**cDNA, FLJ94965, highly similar to Homo sapiens leucyl/cystinyl aminopeptidase (LNPEP), mRNA (B2RAK1), Homo sapiens**

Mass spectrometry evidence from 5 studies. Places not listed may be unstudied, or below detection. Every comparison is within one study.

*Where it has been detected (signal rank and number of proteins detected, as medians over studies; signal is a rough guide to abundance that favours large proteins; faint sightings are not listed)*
• craniopharyngioma — no. 510 of 5300 (1 study)
• blood platelets — no. 1200 of 4100 (1 study)
• T24 cells — no. 1500 of 5700 (1 study)
• gingival fibroblasts (Homo sapiens with Human alphaherpesvirus 1) — no. 1600 of 5200 (1 study)
• T2 cells — no. 2200 of 4700 (1 study)